**Glycine N-acyltransferase (Glyat) in Mus musculus [Q91XE0]**

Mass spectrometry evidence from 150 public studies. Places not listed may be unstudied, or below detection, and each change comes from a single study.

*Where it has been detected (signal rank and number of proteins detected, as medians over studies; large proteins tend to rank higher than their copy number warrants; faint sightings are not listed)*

  kidney — #130 of 4600 (29 studies, middle half 86 to 200)
  primary hepatocytes — #170 of 4900 (2 studies, 120 to 220)
  hepatocytes — #150 of 3600 (6 studies, 110 to 380)
  kidney tubules — #210 of 6100 (2 studies, 140 to 270)
  kidney (Mus musculus with Mouse kidney parvovirus) — #150 of 2100 (1 study)
  liver — #260 of 4500 (97 studies, middle half 170 to 360)
  kidney cortex — #180 of 1700 (2 studies, 77 to 280)
  glomeruli — #1200 of 9700 (1 study)
  kidney glomerulus — #1200 of 8800 (1 study)
  glomerulus — #950 of 4100 (4 studies, 410 to 2900)
  renal proximal tubule cells — #690 of 2000 (1 study)
  reprogrammed hepatocytes — #1000 of 3800 (1 study)
  abscess interface (Mus musculus with Staphylococcus aureus) — #1000 of 2200 (1 study)
  kidney abscess (Mus musculus with Staphylococcus aureus) — #1300 of 2100 (1 study)
  heart — #2600 of 6500 (3 studies, 2500 to 2800)
  subcutaneous adipose tissue — #3100 of 8700 (1 study)
  spinal cord — #3300 of 6900 (1 study)
  liver sinusoidal endothelial cells — #3400 of 6500 (1 study)
  visceral adipose tissue — #4300 of 8700 (1 study)

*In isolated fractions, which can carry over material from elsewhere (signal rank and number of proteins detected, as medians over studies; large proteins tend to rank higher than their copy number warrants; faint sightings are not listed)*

  kidney, nuclear extract — #80 of 7200 (1 study)
  primary hepatocytes, insoluble fraction — #80 of 2200 (1 study)
  kidney, mitochondria — #69 of 1100 (2 studies, 56 to 82)
  liver, extracellular vesicles — #78 of 1400 (1 study)
  liver, cytoplasm — #200 of 6600 (1 study)
  liver, nuclear extract — #210 of 6500 (1 study)
  kidney tubular epithelial cells, mitochondria — #120 of 1400 (1 study)
  liver, mitochondria — #150 of 1500 (8 studies, middle half 92 to 170)
  liver, membranes — #280 of 3500 (1 study)
  hepatocytes, culture medium — #360 of 1400 (1 study)
  primary hepatocytes, culture medium — #570 of 2900 (1 study)
  liver, nucleus — #750 of 2800 (1 study)

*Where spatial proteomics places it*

  mitochondrion — liver

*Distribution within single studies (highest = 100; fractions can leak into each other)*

  kidney mitochondria 100, liver mitochondria 30, heart mitochondria 2, brown adipose tissue mitochondria 1
  kidney 100, liver 65, brain 9
  kidney 100
  kidney 100, liver 68, brain 11

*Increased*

  kidney of C57BL/6J mice; 4 weeks vs 1 week of age: 8.9× (n=10)
  liver of male C57BL/6 mice; NPLC0393 vs no NPLC0393, both with CCl4: 1.4× (n=3)
  liver of C57BL/6J mice; 4 weeks vs 1 week of age: 4.5× (n=10)
  cytoplasmic fraction of livers from 3-month-old C57BL/6 mice; p62 T352A knock-in vs p62 wild type, both with hepatocyte Atg7 knockout: 1.6×
  distant normal liver tissue of mice with hepatocellular carcinoma; HCC recurrence vs no recurrence: 1.6× (n=7)
  primary hepatocytes isolated from liver of adult male C57BL/6NTac mice and 2D-cultured vs liver of adult male C57BL/6NTac mice; 24 h 2D culture of primary hepatocytes vs whole liver: 2.1× (n=8)

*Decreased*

  kidney of adult mice; unilateral ureteral obstruction vs sham operation: 10× (n=5)
  mitochondria isolated from liver of adult C3H/HeJ mice; DEN-induced tumor vs nontumor tissue of DEN-treated mice: 2.2× (n=9)
  liver of C57BL/6N-background mice; Apc/Smad4 intestinal cancer cachexia vs wild-type littermates, females: 1.5× (n=2)
  liver of C57BL/6N-background mice; Apc/Smad4 intestinal cancer cachexia vs wild-type littermates, males: 1.6× (n=2)
  liver of male C57BL/6 mice; CCl4 vs olive oil control: 1.5× (n=3)
  liver of LAP-tTA/tetO-MYC mice; MYC-driven hepatocellular carcinoma (MYC on) vs normal liver (MYC off): 2.9× (n=9)
  liver of adult C57BL/6 mice; NRF1 knockout vs control: 2.4× (n=12)
  liver of mice; advanced NASH (fibrotic) vs normal: 1.6× (n=8)
  liver of Ldlr-deficient mice; high-fat diet vs regular chow diet, 3 months: 2.3× (n=6)
  liver of mice; liver-specific Lonp1 knockout vs wild type: 1.7× (n=3)
  cytoplasmic fraction of livers from 3-month-old C57BL/6 mice; hepatocyte-specific Atg7 knockout vs control: 1.6×

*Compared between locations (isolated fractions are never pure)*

  Mus musculus; abscess interface vs cortex, 10 days post infection: quantified only in Cortex 10 dpi (n=2)
  Mus musculus mitochondria; kidney vs liver: 3× higher (n=5)
  Mus musculus; kidney vs brain: 11× higher (n=2)
  Mus musculus; kidney vs brain: 8.8× higher (n=2)
  Mus musculus nuclear extract; kidney vs liver, ZT4: 2× higher (n=3)
  Mus musculus nuclear extract; kidney vs liver, ZT7: 2.5× higher (n=3)
  Mus musculus; abscess vs cortex, 4 days post infection: 11× lower (n=3)
  Mus musculus; abscess vs cortex, 10 days post infection: quantified only in Cortex 10 dpi (n=2)
  Mus musculus mitochondria; liver vs heart: 15× higher (n=5)
  Mus musculus; liver vs brain: 7× higher (n=2)
  Mus musculus; liver vs brain: 6× higher (n=2)
  Mus musculus; lung vs kidney: quantified only in kidney (n=3)
  Mus musculus nuclear extract; lung vs liver, ZT7: quantified only in Liver ZT7 (n=3)